# At1g14300 (Protein HGH1 homolog), Arabidopsis thaliana

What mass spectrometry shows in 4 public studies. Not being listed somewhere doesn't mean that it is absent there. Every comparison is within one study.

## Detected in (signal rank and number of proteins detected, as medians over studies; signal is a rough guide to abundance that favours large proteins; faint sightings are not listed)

- whole plant — no. 3800 of 10000 (1 study)

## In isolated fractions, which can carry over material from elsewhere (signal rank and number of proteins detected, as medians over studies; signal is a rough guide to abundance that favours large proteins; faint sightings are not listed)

- cell suspension culture, soluble fraction — no. 1600 of 6000 (1 study)

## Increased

- whole seedlings of Arabidopsis thaliana Col-0 grown 3 days in the dark; 72 h white light vs 0 h (etiolated): 1.5× (n=3)
- whole seedlings of Arabidopsis thaliana Col-0 grown 3 days in the dark; 96 h white light vs 0 h (etiolated): 1.7× (n=3)

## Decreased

- Arabidopsis thaliana Col-0 plants; nitrogen starvation vs control with nitrogen: 7.5× (n=4)